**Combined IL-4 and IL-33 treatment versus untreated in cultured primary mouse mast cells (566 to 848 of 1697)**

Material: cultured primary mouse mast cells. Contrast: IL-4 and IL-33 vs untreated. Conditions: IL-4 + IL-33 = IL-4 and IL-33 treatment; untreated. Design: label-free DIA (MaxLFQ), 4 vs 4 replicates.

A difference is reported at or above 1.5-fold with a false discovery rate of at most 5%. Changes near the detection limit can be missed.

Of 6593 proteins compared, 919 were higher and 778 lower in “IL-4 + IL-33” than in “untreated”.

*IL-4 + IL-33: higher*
Ppp1r14b (Protein phosphatase 1 regulatory subunit 14B): 2.2-fold, 4/4 agree; Sec11c (Signal peptidase complex catalytic subunit SEC11C): 2.2-fold, 4/4 agree; Lactb2 (Endoribonuclease LACTB2): 2.2-fold, 4/4 agree; Gp5 (Platelet glycoprotein V): 2.1-fold, 4/4 agree; Aldh3a1 (Aldehyde dehydrogenase, dimeric NADP-preferring): 2.1-fold, 4/4 agree; Ddt (D-dopachrome decarboxylase): 2.1-fold, 4/4 agree; Fdx1 (Adrenodoxin, mitochondrial): 2.1-fold, 4/4 agree; Mospd2 (Motile sperm domain-containing protein 2): 2.1-fold, 4/4 agree; Ntng2 (Netrin-G2): 2.1-fold, 4/4 agree; Pafah1b2 (Platelet-activating factor acetylhydrolase IB subunit alpha2): 2.1-fold, 4/4 agree; Cdkn2a (Cyclin-dependent kinase inhibitor 2A): 2.1-fold, 4/4 agree; Glipr1 (Glioma pathogenesis-related protein 1): 2.1-fold, 4/4 agree; Q8C708 (Transmembrane protein C16orf54 homolog): 2.1-fold, 4/4 agree; Adam10 (Disintegrin and metalloproteinase domain-containing protein 10): 2.1-fold, 4/4 agree; Ctsd (Cathepsin D): 2.1-fold, 4/4 agree; Laptm4a (Lysosomal-associated transmembrane protein 4A): 2.1-fold, 4/4 agree; Guk1 (Guanylate kinase): 2.1-fold, 4/4 agree; Tra2a (Transformer-2 protein homolog alpha): 2.1-fold, 4/4 agree; Lonp1 (Lon protease homolog, mitochondrial): 2.1-fold, 4/4 agree; Rpl22 (Large ribosomal subunit protein eL22): 2.1-fold, 4/4 agree; Mzt2 (Mitotic-spindle organizing protein 2): 2.1-fold, 4/4 agree.
Mbp (Myelin basic protein): 2.1-fold, 4/4 agree; Ptpn2 (Tyrosine-protein phosphatase non-receptor type 2): 2.1-fold, 4/4 agree; Tagln2 (Transgelin-2): 2.1-fold, 4/4 agree; Tmem50a (Transmembrane protein 50A): 2.1-fold, 4/4 agree; Pik3c2a (Phosphatidylinositol 4-phosphate 3-kinase C2 domain-containing subunit alpha): 2.1-fold, 4/4 agree; Rnf114 (E3 ubiquitin-protein ligase RNF114): 2.1-fold, 4/4 agree; Eef1b (Elongation factor 1-beta): 2.1-fold, 4/4 agree; Furin (Furin): 2.1-fold, 4/4 agree; Gm50478 (Predicted gene, 50478): 2.1-fold, 4/4 agree; Dhps (Deoxyhypusine synthase): 2.1-fold, 4/4 agree; Pmm1 (Phosphomannomutase 1): 2.1-fold, 4/4 agree; Spring1 (SREBP regulating gene protein): 2.1-fold, 4/4 agree; Slc38a1 (Sodium-coupled neutral amino acid symporter 1): 2.1-fold, 4/4 agree; Crkl (Crk-like protein): 2.1-fold, 4/4 agree; Ccnb1 (G2/mitotic-specific cyclin-B1): 2.1-fold, 3/3 agree; Rps20 (Small ribosomal subunit protein uS10): 2.1-fold, 4/4 agree; Ero1a (ERO1-like protein alpha): 2.1-fold, 4/4 agree; Bag3 (BAG family molecular chaperone regulator 3): 2.1-fold, 4/4 agree; Itga2b (Integrin alpha-IIb): 2.1-fold, 4/4 agree; Pdia3 (Protein disulfide-isomerase A3): 2.1-fold, 4/4 agree; Pebp1 (Phosphatidylethanolamine-binding protein 1): 2-fold, 4/4 agree.
Ncl (Nucleolin): 2-fold, 4/4 agree; Serpinb9 (Leukocyte elastase inhibitor): 2-fold, 4/4 agree; Rps15 (Small ribosomal subunit protein uS19): 2-fold, 4/4 agree; Piezo1 (Piezo-type mechanosensitive ion channel component 1): 2-fold, 4/4 agree; Rpe (Ribulose-phosphate 3-epimerase): 2-fold, 4/4 agree; Arhgap12 (Rho GTPase-activating protein 12): 2-fold, 4/4 agree; Vopp1 (WW domain binding protein VOPP1): 2-fold, 4/4 agree; Abhd17a (Alpha/beta hydrolase domain-containing protein 17A): 2-fold, 4/4 agree; Tmem273 (Transmembrane protein 273): 2-fold, 4/4 agree; Csf2rb (Cytokine receptor common subunit beta): 2-fold, 4/4 agree; Ca13 (Carbonic anhydrase 13): 2-fold, 4/4 agree; Tubb2b (Tubulin beta-2B chain): 2-fold, 4/4 agree; Acot13 (Acyl-coenzyme A thioesterase 13): 2-fold, 4/4 agree; Ifitm2 (Interferon-induced transmembrane protein 2): 2-fold, 4/4 agree; Adcy3 (Adenylate cyclase type 3): 2-fold, 4/4 agree; Slc12a4 (Solute carrier family 12 member 4): 2-fold, 4/4 agree; Slc7a1 (High affinity cationic amino acid transporter 1): 2-fold, 4/4 agree; BC004004 (cDNA sequence BC004004): 2-fold, 4/4 agree; Ube2a (Ubiquitin-conjugating enzyme E2 A): 2-fold, 4/4 agree; Pik3r1 (Phosphatidylinositol 3-kinase regulatory subunit alpha): 2-fold, 4/4 agree; Faap20 (Fanconi anemia core complex-associated protein 20): 2-fold, 4/4 agree.
Il2rg (Cytokine receptor common subunit gamma): 2-fold, 4/4 agree; Tmem160 (Transmembrane protein 160): 2-fold, 4/4 agree; H2-DMb1 (Class II histocompatibility antigen, M beta 1 chain): 2-fold, 4/4 agree; Rps10 (Small ribosomal subunit protein eS10): 2-fold, 4/4 agree; Mcrip1 (Mapk-regulated corepressor-interacting protein 1): 2-fold, 4/4 agree; Tax1bp3 (Tax1-binding protein 3): 2-fold, 4/4 agree; Chchd3 (MICOS complex subunit Mic19): 2-fold, 4/4 agree; Hypk (Huntingtin-interacting protein K): 2-fold, 4/4 agree; Ppp1r3g (Protein phosphatase 1 regulatory subunit 3G): 2-fold, 4/4 agree; Wbp2 (WW domain-binding protein 2): 2-fold, 4/4 agree; Hspa1l (Heat shock 70 kDa protein 1-like): 2-fold, 4/4 agree; Pdia4 (Protein disulfide-isomerase A4): 2-fold, 4/4 agree; Golga7 (Golgin subfamily A member 7): 2-fold, 4/4 agree; Pafah1b3 (Platelet-activating factor acetylhydrolase IB subunit alpha1): 2-fold, 4/4 agree; Tstd3 (Thiosulfate sulfurtransferase/rhodanese-like domain-containing protein 3): 2-fold, 4/4 agree; Fkbp11 (Peptidyl-prolyl cis-trans isomerase FKBP11): 2-fold, 4/4 agree; Clcn6 (H(+)/Cl(-) exchange transporter 6): 2-fold, 4/4 agree; S100a13 (Protein S100-A13): 2-fold, 4/4 agree; Alg2 (Alpha-1,3/1,6-mannosyltransferase ALG2): 2-fold, 4/4 agree; Rpl35a (Large ribosomal subunit protein eL33): 2-fold, 4/4 agree; Cd244 (Natural killer cell receptor 2B4): 2-fold, 4/4 agree.
Brwd1 (Bromodomain and WD repeat-containing protein 1): 2-fold, 4/4 agree; Snx17 (Sorting nexin-17): 2-fold, 4/4 agree; Galc (Galactocerebrosidase): 2-fold, 4/4 agree; Sema4b (Semaphorin-4B): 2-fold, 4/4 agree; Tmem94 (Transmembrane protein 94): 2-fold, 3/3 agree; Cdc34 (Ubiquitin-conjugating enzyme E2 R1): 2-fold, 4/4 agree; Nherf1 (Na(+)/H(+) exchange regulatory cofactor NHE-RF1): 2-fold, 4/4 agree; Raph1 (Ras association (RalGDS/AF-6) and pleckstrin homology domains 1): 2-fold, 4/4 agree; Crk (Adapter molecule crk): 2-fold, 4/4 agree; Micos13 (MICOS complex subunit MIC13): 1.9-fold, 4/4 agree; Shfl (Shiftless antiviral inhibitor of ribosomal frameshifting protein homolog): 1.9-fold, 4/4 agree; Slc23a2 (Solute carrier family 23 member 2): 1.9-fold, 4/4 agree; Gorasp2 (Golgi reassembly-stacking protein 2): 1.9-fold, 4/4 agree; Mbnl1 (Muscleblind-like protein 1): 1.9-fold, 4/4 agree; Spred2 (Sprouty-related, EVH1 domain-containing protein 2): 1.9-fold, 4/4 agree; P4hb (Protein disulfide-isomerase): 1.9-fold, 4/4 agree; Itch (E3 ubiquitin-protein ligase Itchy): 1.9-fold, 4/4 agree; Fcgr2b (Fc receptor, IgG, low affinity IIb): 1.9-fold, 4/4 agree; Tnfsf14 (Tumor necrosis factor ligand superfamily member 14): 1.9-fold, 4/4 agree; Ube2r2 (Ubiquitin-conjugating enzyme E2 R2): 1.9-fold, 4/4 agree; Gpr141 (Probable G-protein coupled receptor 141): 1.9-fold, 4/4 agree.
Pea15 (Astrocytic phosphoprotein PEA-15): 1.9-fold, 4/4 agree; Uqcrh (Cytochrome b-c1 complex subunit 6, mitochondrial): 1.9-fold, 4/4 agree; Nubp1 (Cytosolic Fe-S cluster assembly factor NUBP1): 1.9-fold, 4/4 agree; Tbcel (Tubulin-specific chaperone cofactor E-like protein): 1.9-fold, 4/4 agree; Ptprg (Receptor-type tyrosine-protein phosphatase gamma): 1.9-fold, 4/4 agree; Elob (Elongin-B): 1.9-fold, 4/4 agree; Tgfbr1 (TGF-beta receptor type-1): 1.9-fold, 4/4 agree; Ncf4 (Neutrophil cytosol factor 4): 1.9-fold, 4/4 agree; Copz1 (Coatomer subunit zeta-1): 1.9-fold, 4/4 agree; Rps25 (Small ribosomal subunit protein eS25): 1.9-fold, 4/4 agree; Prss34 (Mast cell protease-11): 1.9-fold, 4/4 agree; Stx6 (Syntaxin-6): 1.9-fold, 4/4 agree; Akr1a1 (Aldo-keto reductase family 1 member A1): 1.9-fold, 4/4 agree; Me1 (NADP-dependent malic enzyme): 1.9-fold, 4/4 agree; Map1lc3b (Microtubule-associated protein 1 light chain 3 beta): 1.9-fold, 4/4 agree; Tarbp2 (RISC-loading complex subunit TARBP2): 1.9-fold, 4/4 agree; Tspan31 (Tetraspanin-31): 1.9-fold, 4/4 agree; Cd276 (CD276 antigen): 1.9-fold, 4/4 agree; Glul (Glutamine synthetase): 1.9-fold, 4/4 agree; Tespa1 (Protein TESPA1): 1.9-fold, 4/4 agree; Tfrc (Transferrin receptor protein 1): 1.9-fold, 4/4 agree.
Ppt2 (Lysosomal thioesterase PPT2): 1.9-fold, 4/4 agree; Bin1 (Myc box-dependent-interacting protein 1): 1.9-fold, 4/4 agree; Slc26a2 (Sulfate transporter): 1.9-fold, 4/4 agree; Slc2a3 (Solute carrier family 2, facilitated glucose transporter member 3): 1.9-fold, 4/4 agree; Txndc12 (Thioredoxin domain-containing protein 12): 1.9-fold, 4/4 agree; Cmip (C-Maf-inducing protein): 1.9-fold, 4/4 agree; Rnps1 (RNA-binding protein with serine-rich domain 1): 1.9-fold, 4/4 agree; Arfgap1 (ADP-ribosylation factor GTPase-activating protein 1): 1.9-fold, 4/4 agree; Abitram (Protein Abitram): 1.9-fold, 4/4 agree; Timm8a1 (Mitochondrial import inner membrane translocase subunit Tim8 A): 1.9-fold, 4/4 agree; Atp6ap1 (V-type proton ATPase subunit S1): 1.9-fold, 4/4 agree; Selenoh (Selenoprotein H): 1.9-fold, 4/4 agree; Rbpj (Recombining binding protein suppressor of hairless): 1.9-fold, 4/4 agree; Tspan4 (Tetraspanin-4): 1.9-fold, 4/4 agree; Fkbp7 (Peptidyl-prolyl cis-trans isomerase FKBP7): 1.9-fold, 4/4 agree; Rhob (Rho-related GTP-binding protein RhoB): 1.9-fold, 4/4 agree.

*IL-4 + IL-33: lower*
Neo1 (Neogenin): 1.9-fold, 4/4 agree; Wdr55 (WD repeat-containing protein 55): 1.9-fold, 4/4 agree; Rfc5 (Replication factor C subunit 5): 1.9-fold, 4/4 agree; Fahd2a (Oxaloacetate tautomerase Fahd2a, mitochondrial): 1.9-fold, 4/4 agree; Ubr1 (E3 ubiquitin-protein ligase UBR1): 1.9-fold, 4/4 agree; Cntrob (Centrobin): 1.9-fold, 4/4 agree; Abt1 (Activator of basal transcription 1): 1.9-fold, 4/4 agree; Fam241a (Uncharacterized protein FAM241A): 1.9-fold, 4/4 agree; Atxn3 (Ataxin-3): 1.9-fold, 4/4 agree; Mcm3ap (Germinal-center associated nuclear protein): 1.9-fold, 4/4 agree; Micu2 (Calcium uptake protein 2, mitochondrial): 1.9-fold, 4/4 agree; Tbc1d8 (TBC1 domain family member 8): 1.9-fold, 3/3 agree; Irag1 (Inositol 1,4,5-triphosphate receptor associated 1): 1.9-fold, 4/4 agree; Hic1 (Hypermethylated in cancer 1 protein): 1.9-fold, 4/4 agree; Sin3b (Paired amphipathic helix protein Sin3b): 1.9-fold, 4/4 agree; Glyr1 (Cytokine-like nuclear factor N-PAC): 1.9-fold, 4/4 agree; Nop9 (Nucleolar protein 9): 1.9-fold, 4/4 agree; Pias1 (E3 SUMO-protein ligase PIAS1): 1.9-fold, 3/3 agree; Fam107b (Protein FAM107B): 1.9-fold, 4/4 agree; Myo7a (Unconventional myosin-VIIa): 1.9-fold, 4/4 agree; Nfic (Nuclear factor 1 C-type): 1.9-fold, 4/4 agree; Trrap (Transformation/transcription domain-associated protein): 1.9-fold, 4/4 agree.
Vars2 (Valine--tRNA ligase, mitochondrial): 1.9-fold, 4/4 agree; Crnkl1 (Crooked neck-like protein 1): 1.9-fold, 4/4 agree; Atp1b1 (Sodium/potassium-transporting ATPase subunit beta-1): 1.9-fold, 4/4 agree; Ppil1 (Peptidyl-prolyl cis-trans isomerase-like 1): 1.9-fold, 4/4 agree; Igf1r (Insulin-like growth factor 1 receptor): 1.9-fold, 4/4 agree; Nle1 (Notchless protein homolog 1): 1.9-fold, 4/4 agree; Serpinf1 (Pigment epithelium-derived factor): 1.9-fold, 3/3 agree; Cdk19 (Cyclin-dependent kinase 19): 1.9-fold, 4/4 agree; Msh2 (DNA mismatch repair protein Msh2): 1.9-fold, 4/4 agree; Bbc3 (Bcl-2-binding component 3): 1.9-fold, 4/4 agree; H3f3a (Histone H3): 1.9-fold, 4/4 agree; Noc4l (Nucleolar complex protein 4 homolog): 1.9-fold, 4/4 agree; Znf414 (Zinc finger protein 414): 1.9-fold, 4/4 agree; Prkar2b (cAMP-dependent protein kinase type II-beta regulatory subunit): 1.9-fold, 4/4 agree; Nipsnap2 (Protein NipSnap homolog 2): 1.9-fold, 4/4 agree; Pbk (Lymphokine-activated killer T-cell-originated protein kinase): 1.9-fold, 4/4 agree; Tbck (TBC domain-containing protein kinase-like protein): 1.9-fold, 4/4 agree; Rfx1 (MHC class II regulatory factor RFX1): 1.9-fold, 4/4 agree; Kdm2a (Lysine-specific demethylase 2A): 1.9-fold, 4/4 agree; Ncoa5 (Nuclear receptor coactivator 5): 1.9-fold, 4/4 agree; Prdm10 (PR domain zinc finger protein 10): 1.9-fold, 4/4 agree; Maz (Myc-associated zinc finger protein): 1.9-fold, 4/4 agree.
Cenpc (Centromere protein C): 1.9-fold, 4/4 agree; Mei4 (Meiosis-specific protein MEI4): 1.9-fold, 4/4 agree; Eya3 (Protein phosphatase EYA3): 1.9-fold, 4/4 agree; Pik3ip1 (Phosphoinositide-3-kinase-interacting protein 1): 1.9-fold, 4/4 agree; Bcl7a (B-cell CLL/lymphoma 7 protein family member A): 1.9-fold, 4/4 agree; Amph (Amphiphysin): 1.9-fold, 4/4 agree; Wdr59 (GATOR2 complex protein WDR59): 1.9-fold, 2/2 agree; Lyst (Lysosomal-trafficking regulator): 1.9-fold, 4/4 agree; Arl5a (ADP-ribosylation factor-like protein 5A): 1.9-fold, 4/4 agree; Setdb1 (Histone-lysine N-methyltransferase SETDB1): 1.9-fold, 4/4 agree; Errfi1 (ERBB receptor feedback inhibitor 1): 1.9-fold, 4/4 agree; Prc1 (Protein regulator of cytokinesis 1): 1.9-fold, 4/4 agree; Gmfg (Glia maturation factor gamma): 1.9-fold, 4/4 agree; Sephs2 (Selenide, water dikinase 2): 1.9-fold, 4/4 agree; Vrk3 (Serine/threonine-protein kinase VRK3): 1.9-fold, 4/4 agree; Acadm (Medium-chain specific acyl-CoA dehydrogenase, mitochondrial): 1.9-fold, 4/4 agree; Ybx3 (Y-box-binding protein 3): 1.9-fold, 4/4 agree; Ndufs7 (NADH dehydrogenase [ubiquinone] iron-sulfur protein 7, mitochondrial): 1.9-fold, 4/4 agree; Sf3b6 (Splicing factor 3B subunit 6): 1.9-fold, 4/4 agree; Knl1 (Outer kinetochore KNL1 complex subunit KNL1): 1.8-fold, 4/4 agree; Pdk3 ([Pyruvate dehydrogenase (acetyl-transferring)] kinase isozyme 3, mitochondrial): 1.8-fold, 4/4 agree; Stn1 (CST complex subunit STN1): 1.8-fold, 4/4 agree.
Ehhadh (Peroxisomal bifunctional enzyme): 1.8-fold, 4/4 agree; Utp6 (U3 small nucleolar RNA-associated protein 6 homolog): 1.8-fold, 4/4 agree; Apc (Adenomatous polyposis coli protein): 1.8-fold, 4/4 agree; Rngtt (mRNA-capping enzyme): 1.8-fold, 4/4 agree; Dimt1 (Dimethyladenosine transferase): 1.8-fold, 4/4 agree; Trim14 (Tripartite motif-containing protein 14): 1.8-fold, 4/4 agree; Appl2 (DCC-interacting protein 13-beta): 1.8-fold, 4/4 agree; Tasor2 (Protein TASOR 2): 1.8-fold, 2/2 agree; Tent2 (Poly(A) RNA polymerase GLD2): 1.8-fold, 4/4 agree; Rnmt (mRNA cap guanine-N(7) methyltransferase): 1.8-fold, 4/4 agree; Plch1 (Phosphoinositide phospholipase C): 1.8-fold, 4/4 agree; Cop1 (E3 ubiquitin-protein ligase COP1): 1.8-fold, 4/4 agree; Nucks1 (Nuclear ubiquitous casein and cyclin-dependent kinase substrate 1): 1.8-fold, 4/4 agree; Slfn9 (Schlafen family member 9): 1.8-fold, 4/4 agree; Ccna2 (Cyclin-A2): 1.8-fold, 4/4 agree; Tia1 (Cytotoxic granule associated RNA binding protein TIA1): 1.8-fold, 4/4 agree; Sugp2 (SURP and G-patch domain-containing protein 2): 1.8-fold, 4/4 agree; Wdr4 (tRNA (guanine-N(7)-)-methyltransferase non-catalytic subunit WDR4): 1.8-fold, 4/4 agree; Mrps24 (Small ribosomal subunit protein uS3m): 1.8-fold, 3/3 agree; Cdk18 (Cyclin-dependent kinase 18): 1.8-fold, 4/4 agree; Tada2b (Transcriptional adapter): 1.8-fold, 4/4 agree; Rbm12b2 (RNA-binding protein 12B-B): 1.8-fold, 4/4 agree.
Gabpb2 (GA-binding protein subunit beta-2): 1.8-fold, 4/4 agree; Erf (ETS domain-containing transcription factor ERF): 1.8-fold, 4/4 agree; Brf1 (Transcription factor IIIB 90 kDa subunit): 1.8-fold, 2/2 agree; Angel2 (Protein angel homolog 2): 1.8-fold, 4/4 agree; Adnp (Activity-dependent neuroprotector homeobox protein): 1.8-fold, 4/4 agree; Tnfsf12 (Tumor necrosis factor ligand superfamily member 12): 1.8-fold, 4/4 agree; Papola (Poly(A) polymerase alpha): 1.8-fold, 4/4 agree; Ercc6l (DNA excision repair protein ERCC-6-like): 1.8-fold, 4/4 agree; Zc3h3 (Zinc finger CCCH domain-containing protein 3): 1.8-fold, 4/4 agree; Kifc1 (Kinesin-like protein KIFC1): 1.8-fold, 3/3 agree; Snrpf (Small nuclear ribonucleoprotein F): 1.8-fold, 4/4 agree; Prpf38b (Pre-mRNA-splicing factor 38B): 1.8-fold, 4/4 agree; Mta3 (Metastasis-associated protein MTA3): 1.8-fold, 4/4 agree; Lin9 (Protein lin-9 homolog): 1.8-fold, 3/3 agree; Cep57 (Centrosomal protein of 57 kDa): 1.8-fold, 4/4 agree; Mrps18a (Large ribosomal subunit protein mL66): 1.8-fold, 4/4 agree; Lpcat1 (Lysophosphatidylcholine acyltransferase 1): 1.8-fold, 4/4 agree; Kdm6a (Lysine-specific demethylase 6A): 1.8-fold, 4/4 agree; Ncoa2 (Nuclear receptor coactivator 2): 1.8-fold, 4/4 agree; Poll (DNA polymerase lambda): 1.8-fold, 4/4 agree; Ect2 (Protein ECT2): 1.8-fold, 2/2 agree; Icmt (Protein-S-isoprenylcysteine O-methyltransferase): 1.8-fold, 4/4 agree.
Ferry3 (FERRY endosomal RAB5 effector complex subunit 3): 1.8-fold, 4/4 agree; Tle3 (Transducin-like enhancer protein 3): 1.8-fold, 4/4 agree; Pold1 (DNA polymerase delta catalytic subunit): 1.8-fold, 4/4 agree; Kif15 (Kinesin-like protein KIF15): 1.8-fold, 4/4 agree; Chek2 (Serine/threonine-protein kinase Chk2): 1.8-fold, 4/4 agree; Ipo8 (Importin-8): 1.8-fold, 4/4 agree; Rpl7l1 (Large ribosomal subunit protein uL30-like 1): 1.8-fold, 4/4 agree; Dbr1 (Lariat debranching enzyme): 1.8-fold, 4/4 agree; Pias4 (E3 SUMO-protein ligase PIAS4): 1.8-fold, 4/4 agree; Gls (Glutaminase kidney isoform, mitochondrial): 1.8-fold, 4/4 agree; Ticrr (Treslin): 1.8-fold, 4/4 agree; Hmgn5 (High mobility group nucleosome-binding domain-containing protein 5): 1.8-fold, 4/4 agree; Acot2 (Acyl-coenzyme A thioesterase 2, mitochondrial): 1.8-fold, 4/4 agree; Ahnak (AHNAK nucleoprotein (desmoyokin)): 1.8-fold, 4/4 agree; Rexo1 (RNA exonuclease 1 homolog): 1.8-fold, 4/4 agree; Arhgap11a (Rho GTPase-activating protein 11A): 1.8-fold, 4/4 agree; Supt3 (SPT3, SAGA and STAGA complex component): 1.8-fold, 4/4 agree; Tspyl1 (Testis-specific Y-encoded-like protein 1): 1.8-fold, 3/3 agree; Wrnip1 (ATPase WRNIP1): 1.8-fold, 4/4 agree; Las1l (Ribosomal biogenesis protein LAS1L): 1.8-fold, 4/4 agree; Wfs1 (Wolframin): 1.8-fold, 4/4 agree; Gabpa (GA-binding protein alpha chain): 1.8-fold, 4/4 agree.
Pter (N-acetyltaurine hydrolase): 1.8-fold, 4/4 agree; Acp6 (Lysophosphatidic acid phosphatase type 6): 1.8-fold, 4/4 agree; Tyw5 (tRNA wybutosine-synthesizing protein 5): 1.8-fold, 4/4 agree; Rpp38 (Ribonuclease P protein subunit p38): 1.8-fold, 4/4 agree; Stag2 (Cohesin subunit SA-2): 1.8-fold, 4/4 agree; Nprl3 (GATOR1 complex protein NPRL3): 1.8-fold, 3/3 agree; Twf2 (Twinfilin-2): 1.8-fold, 4/4 agree; Atad2 (ATPase family AAA domain-containing protein 2): 1.8-fold, 4/4 agree; Znf512 (Zinc finger protein 512): 1.8-fold, 4/4 agree.